**Equus caballus ribonucleotide reductase M1 (RRM1)**

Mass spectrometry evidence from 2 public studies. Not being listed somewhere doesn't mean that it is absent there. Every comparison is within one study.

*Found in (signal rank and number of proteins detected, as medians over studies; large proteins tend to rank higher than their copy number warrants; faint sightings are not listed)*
- myofibroblasts [#1800 of 3200 (1 study)]
- right atrium [#2600 of 4800 (1 study)]
- right ventricle [#2500 of 4600 (1 study)]
- left atrium [#2600 of 4500 (1 study)]
- left ventricle [#2800 of 4500 (1 study)]